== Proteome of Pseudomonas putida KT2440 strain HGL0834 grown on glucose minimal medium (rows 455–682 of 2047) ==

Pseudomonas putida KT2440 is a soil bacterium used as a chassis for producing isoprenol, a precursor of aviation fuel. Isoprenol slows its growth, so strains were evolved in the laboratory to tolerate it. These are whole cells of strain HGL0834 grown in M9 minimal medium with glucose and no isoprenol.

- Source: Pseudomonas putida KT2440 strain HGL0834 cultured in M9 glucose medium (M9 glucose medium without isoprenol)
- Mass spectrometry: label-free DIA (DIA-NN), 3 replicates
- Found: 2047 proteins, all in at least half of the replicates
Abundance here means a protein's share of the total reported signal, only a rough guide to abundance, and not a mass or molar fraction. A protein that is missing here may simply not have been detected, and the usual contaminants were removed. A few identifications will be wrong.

455. hisG, ATP phosphoribosyltransferase: 0.051%
456. aceA, Isocitrate lyase: 0.051%
457. nuoB, NADH-quinone oxidoreductase subunit B: 0.051%
458. dcd, dCTP deaminase: 0.051%
459. hupN, DNA-binding protein HU, form N: 0.051%
460. trxB, Thioredoxin reductase: 0.051%
461. gnuK, Gluconokinase: 0.051%
462. spoT, guanosine-3',5'-bis(diphosphate) 3'-diphosphatase: 0.05%
463. PP_4588, Oxidoreductase (Nitroreductase family): 0.05%
464. PP_5077, SPOR domain-containing protein: 0.05%
465. nadE, NH(3)-dependent NAD(+) synthetase: 0.05%
466. algP, Transcriptional regulatory protein AlgP: 0.05%
467. PP_4260, FixH family protein: 0.05%
468. PP_1430, Probable periplasmic serine endoprotease DegP-like: 0.05%
469. mfd, Transcription-repair-coupling factor: 0.049%
470. aroB, 3-dehydroquinate synthase: 0.049%
471. hisZ, ATP phosphoribosyltransferase regulatory subunit: 0.049%
472. hisC, Histidinol-phosphate aminotransferase: 0.049%
473. PP_4573, ATPase, AAA family: 0.049%
474. yfhM, Alpha-2-macroglobulin: 0.048%
475. hemL, Glutamate-1-semialdehyde 2,1-aminomutase: 0.048%
476. glmM, Phosphoglucosamine mutase: 0.048%
477. murF, UDP-N-acetylmuramoyl-tripeptide--D-alanyl-D-alanine ligase: 0.048%
478. metH, Methionine synthase: 0.048%
479. ffh, Signal recognition particle protein: 0.048%
480. PP_0129, diguanylate cyclase: 0.048%
481. PP_3384, Gluconate 2-dehydrogenase gamma subunit: 0.048%
482. opgG, Glucans biosynthesis protein G: 0.047%
483. gor, Glutathione reductase: 0.047%
484. PP_3106, Uncharacterized protein: 0.047%
485. pheS, Phenylalanine--tRNA ligase alpha subunit: 0.047%
486. speA, Biosynthetic arginine decarboxylase: 0.047%
487. rpmG, Large ribosomal subunit protein bL33: 0.047%
488. speC, ornithine decarboxylase: 0.047%
489. PP_0596, Omega-amino acid--pyruvate aminotransferase: 0.047%
490. dapC, N-succinyl-L,L-diaminopimelate aminotransferase alternative: 0.047%
491. PP_0396, UPF0229 protein PP_0396: 0.046%
492. atpC, ATP synthase epsilon chain: 0.046%
493. PP_1121, OmpA family protein: 0.046%
494. rmlC: 0.046%
495. argJ, Arginine biosynthesis bifunctional protein ArgJ: 0.046%
496. srmB, ATP-dependent DEAD-box RNA helicase require for 50S ribosomal subunit biogenesis: 0.046%
497. PP_3788, Non-ribosomal peptide synthetase: 0.046%
498. ycgR, Flagellar brake protein YcgR: 0.046%
499. PP_3593, Amino acid ABC transporter, periplasmic binding protein: 0.045%
500. panC, Pantothenate synthetase: 0.045%
501. PP_1816, Alcohol dehydrogenase, zinc-containing: 0.045%
502. PP_1157, Acetolactate synthase: 0.044%
503. murC, UDP-N-acetylmuramate--L-alanine ligase: 0.044%
504. polA, DNA polymerase I: 0.044%
505. hemB, Delta-aminolevulinic acid dehydratase: 0.044%
506. mpl, UDP-N-acetylmuramate--L-alanyl-gamma-D-glutamyl-meso-2,6-diaminoheptandioate ligase: 0.044%
507. PP_2364, Peptidase M14 domain-containing protein: 0.044%
508. PP_4798, Membrane-bound lytic murein transglycosylase: 0.044%
509. ubiE, Ubiquinone/menaquinone biosynthesis C-methyltransferase UbiE: 0.043%
510. ctpA, Carboxy-terminal-processing protease: 0.043%
511. PP_4054, DUF2934 domain-containing protein: 0.043%
512. PP_3988, ATP-binding protein: 0.043%
513. PP_3089, Type VI secretion system effector, Hcp1 family: 0.043%
514. dppA-IV, Periplasmic dipeptide transport protein: 0.043%
515. rbsB, Ribose ABC transporter, periplasmic ribose-binding subunit: 0.043%
516. nadC, Probable nicotinate-nucleotide pyrophosphorylase [carboxylating]: 0.043%
517. PP_4506, Putative NAD(P)H nitroreductase: 0.043%
518. PP_1347, Glutathione S-transferase family protein: 0.043%
519. proB, Glutamate 5-kinase: 0.043%
520. PP_4545, Beta-ketodecanoyl-(Acyl-carrier-protein) synthase: 0.042%
521. PP_5156, DUF4399 domain-containing protein: 0.042%
522. algB, Alginate biosynthesis transcriptional regulatory protein AlgB: 0.042%
523. PP_1230, DUF945 domain-containing protein: 0.042%
524. fabD, Malonyl CoA-acyl carrier protein transacylase: 0.042%
525. thiG, Thiazole synthase: 0.042%
526. PP_0188, Uroporphyrin-III C-methyltransferase: 0.041%
527. hslO, 33 kDa chaperonin: 0.041%
528. PP_4959, Diguanylate cyclase: 0.041%
529. catA: 0.041%
530. PP_3638, Acyl-CoA dehydrogenase: 0.041%
531. ribAB-I, 3,4-dihydroxy-2-butanone 4-phosphate synthase: 0.041%
532. gcd, Quinoprotein glucose dehydrogenase: 0.041%
533. PP_3693, Transcriptional regulator MvaT, P16 subunit: 0.041%
534. trx-1: 0.041%
535. cysB, Transcriptional dual regulator / CysB-O-acetyl-L-serine: 0.041%
536. PP_2396, DUF4174 domain-containing protein: 0.041%
537. ppc, Phosphoenolpyruvate carboxylase: 0.041%
538. PP_3108, Rhs-related protein: 0.04%
539. metQ, Methionine ABC transporter, periplasmic binding protein: 0.04%
540. PP_0693, Chromosome partitioning protein ParA: 0.04%
541. lysA-II, Diaminopimelate decarboxylase: 0.04%
542. PP_2320, L,D-TPase catalytic domain-containing protein: 0.04%
543. ttg2D, Toluene tolerance protein: 0.04%
544. PP_2105, DUF883 domain-containing protein: 0.04%
545. ftsY, Signal recognition particle receptor FtsY: 0.039%
546. PP_3288, Universal stress protein family: 0.039%
547. fadE, Acyl-coenzyme A dehydrogenase: 0.039%
548. dppA: 0.039%
549. lepA, Elongation factor 4: 0.039%
550. PP_3248, Dyp-type peroxidase family protein: 0.039%
551. ychF, Ribosome-binding ATPase YchF: 0.039%
552. malQ, 4-alpha-glucanotransferase: 0.039%
553. PP_0750, Aminopeptidase: 0.039%
554. PP_1659, Cytochrome C: 0.039%
555. rpe, Ribulose-phosphate 3-epimerase: 0.039%
556. hldE, Bifunctional protein HldE: 0.039%
557. PP_4834, SPFH domain/Band 7 family protein: 0.038%
558. patD, Medium chain aldehyde dehydrogenase: 0.038%
559. PP_3491, 3-hydroxyisobutyryl-CoA hydrolase: 0.038%
560. oprH, Outer membrane protein H1: 0.038%
561. pheA, Bifunctional chorismate mutase/prephenate dehydratase: 0.038%
562. uup, ATP-binding protein Uup: 0.038%
563. PP_3558, Amino acid transporter, periplasmic amino acid-binding protein: 0.038%
564. greA, Transcription elongation factor GreA: 0.038%
565. PP_0165, GGDEF domain protein: 0.038%
566. PP_3496, Endoribonuclease L-PSP: 0.038%
567. hscA, Chaperone protein HscA homolog: 0.038%
568. PP_1876, ATP/GTP-binding protein of the AAA+ family: 0.038%
569. fadD: 0.037%
570. ttgA, Probable efflux pump periplasmic linker TtgA: 0.037%
571. bamD, Outer membrane protein assembly factor BamD: 0.037%
572. mmsA-I, methylmalonate-semialdehyde dehydrogenase (CoA acylating): 0.037%
573. gshB, Glutathione synthetase: 0.037%
574. PP_4923, Outer membrane efflux protein: 0.037%
575. parE, DNA topoisomerase 4 subunit B: 0.037%
576. PP_1389, Oxaloacetate decarboxylase: 0.037%
577. dnaJ, Chaperone protein DnaJ: 0.037%
578. ompR, DNA-binding dual transcriptional regulator OmpR: 0.037%
579. PP_3234, Heat shock protein, HSP20 family: 0.037%
580. cyoA, Ubiquinol oxidase subunit 2: 0.036%
581. nspC, Carboxynorspermidine/carboxyspermidine decarboxylase: 0.036%
582. ydfG, 3-hydroxy acid dehydrogenase, NADP-dependent / malonic semialdehyde reductase: 0.036%
583. acdA: 0.036%
584. PP_1635, DNA-binding response regulator: 0.036%
585. sthA, Soluble pyridine nucleotide transhydrogenase: 0.036%
586. map, Methionine aminopeptidase: 0.036%
587. PP_0574, DNA-binding response regulator, LuxR family: 0.036%
588. fklB-I, Peptidyl-prolyl cis-trans isomerase: 0.036%
589. PP_1756, DUF2059 domain-containing protein: 0.035%
590. cmk, Cytidylate kinase: 0.035%
591. purU-II, Formyltetrahydrofolate deformylase: 0.035%
592. hinT, Aminoacyl-adenylate hydrolase/purine nucleoside phosphoramidase: 0.035%
593. xenB, Xenobiotic reductase B: 0.035%
594. nuoI, NADH-quinone oxidoreductase subunit I: 0.035%
595. murD, UDP-N-acetylmuramoylalanine--D-glutamate ligase: 0.035%
596. oxyR, Oxidative and nitrosative stress transcriptional dual regulator: 0.035%
597. gpsA, Glycerol-3-phosphate dehydrogenase [NAD(P)+]: 0.035%
598. PP_3742, Glutathione S-transferase family protein: 0.035%
599. gnd: 0.034%
600. trpD, Anthranilate phosphoribosyltransferase: 0.034%
601. mutS, DNA mismatch repair protein MutS: 0.034%
602. ugpQ, Glycerophosphoryl diester phosphodiesterase: 0.034%
603. proI, Pyrroline-5-carboxylate reductase: 0.034%
604. argF, Ornithine carbamoyltransferase: 0.034%
605. rpoZ, DNA-directed RNA polymerase subunit omega: 0.034%
606. ddlB, D-alanine--D-alanine ligase B: 0.034%
607. PP_0203, Dipeptidase: 0.034%
608. vacJ, VacJ lipoprotein: 0.034%
609. hsdM, site-specific DNA-methyltransferase (adenine-specific): 0.034%
610. pdxJ, Pyridoxine 5'-phosphate synthase: 0.034%
611. yajC, Sec translocon accessory complex subunit YajC: 0.034%
612. PP_0564, DUF2333 family protein: 0.034%
613. tldD, Protease involved in Microcin B17 maturation and in sensitivity to the DNA gyrase inhibitor LetD: 0.034%
614. PP_0202, CBS domain-containing protein: 0.034%
615. uvrA, UvrABC system protein A: 0.034%
616. PP_3707, DUF6602 domain-containing protein: 0.034%
617. glgA, Glycogen synthase: 0.034%
618. cbcX, Choline / betaine / carnitine ABC transporter-substrate binding protein: 0.033%
619. bioB, Biotin synthase: 0.033%
620. PP_4696, Alginate biosynthesis transcriptional regulatory protein AlgB: 0.033%
621. pdxH, Pyridoxine/pyridoxamine 5'-phosphate oxidase: 0.033%
622. metZ, O-succinylhomoserine sulfhydrylase: 0.033%
623. dsbA, Thiol:disulfide interchange protein: 0.033%
624. algC, Phosphomannomutase/phosphoglucomutase: 0.033%
625. PP_0804, Protein secretion ABC efflux system, permease and ATP-binding protein: 0.033%
626. PP_1488, Methyl-accepting chemotaxis transducer: 0.033%
627. PP_1184, Dienelactone hydrolase family protein: 0.033%
628. pyrH, Uridylate kinase: 0.033%
629. PP_0759, Peptidase M48 domain-containing protein: 0.033%
630. prpB, 2-methylisocitrate lyase: 0.033%
631. ptxB, Phosphonate transport system-binding protein: 0.033%
632. rpoN, RNA polymerase sigma-54 factor: 0.033%
633. PP_1423, Uncharacterized protein: 0.032%
634. folD2, Bifunctional protein FolD 2: 0.032%
635. rsmH, Ribosomal RNA small subunit methyltransferase H: 0.032%
636. PP_4379, Beta-ketoacyl-acyl-carrier-protein synthase I: 0.032%
637. prpC, Citrate synthase: 0.032%
638. PP_4937, Toluene tolerance protein: 0.032%
639. PP_1372, AAA+ ATPase domain-containing protein: 0.032%
640. kauB, 4-guanidinobutyraldehyde dehydrogenase: 0.032%
641. lolA, Outer-membrane lipoprotein carrier protein: 0.032%
642. amgK, N-acetylmuramate/N-acetylglucosamine kinase: 0.032%
643. ligA, DNA ligase: 0.032%
644. cysG, Siroheme synthase: 0.032%
645. ubiG, Ubiquinone biosynthesis O-methyltransferase: 0.032%
646. fabA, 3-hydroxydecanoyl-[acyl-carrier-protein] dehydratase: 0.032%
647. PP_5112, Processin peptidase: 0.032%
648. grxD, Glutaredoxin: 0.032%
649. PP_4975, Long-chain acyl-CoA thioester hydrolase family protein: 0.032%
650. PP_0581, 3-oxoacyl-(Acyl-carrier-protein) reductase: 0.031%
651. ohr, Organic hydroperoxide resistance protein: 0.031%
652. yidC, Membrane protein insertase YidC: 0.031%
653. gntP: 0.031%
654. PP_4315, Enzyme: 0.031%
655. ihfA, Integration host factor subunit alpha: 0.031%
656. PP_4259, Iron-sulfur cluster-binding protein: 0.031%
657. yghU, GSH-dependent disulfide bond oxidoreductase: 0.031%
658. ibpA, Small heat shock protein IbpA: 0.031%
659. parC, DNA topoisomerase 4 subunit A: 0.031%
660. PP_2867, Pyridine nucleotide-disulphide oxidoreductase family protein: 0.031%
661. PP_3954, C4-dicarboxylate ABC transporter: 0.031%
662. pip, Proline iminopeptidase: 0.031%
663. dppD, ABC-type dipeptide transporter: 0.031%
664. mcpQ, Methyl-accepting chemotaxis protein McpQ: 0.031%
665. ydcS, Polyamine ABC transporter, periplasmic polyamine-binding protein: 0.031%
666. cafA: 0.03%
667. fusB, Elongation factor G 2: 0.03%
668. PP_1232, Putative beta-barrel assembly-enhancing protease: 0.03%
669. pepP, Xaa-Pro aminopeptidase: 0.03%
670. tpiA, Triosephosphate isomerase: 0.03%
671. purE, N5-carboxyaminoimidazole ribonucleotide mutase: 0.03%
672. selA, L-seryl-tRNA(Sec) selenium transferase: 0.03%
673. PP_1779, Lipopolysaccharide ABC export system, ATP-binding protein: 0.03%
674. msrA, Peptide methionine sulfoxide reductase MsrA: 0.03%
675. hprA, Glycerate dehydrogenase: 0.03%
676. PP_4642, Cyclic diguanosine monophosphate-binding protein: 0.029%
677. bioD, ATP-dependent dethiobiotin synthetase BioD: 0.029%
678. obg, GTPase Obg: 0.029%
679. PP_0640, ATPase AAA-type core domain-containing protein: 0.029%
680. cheZ, Protein phosphatase CheZ: 0.029%
681. ispB, Octaprenyl diphosphate synthase: 0.029%
682. yhgF, Transcriptional accessory protein: 0.029%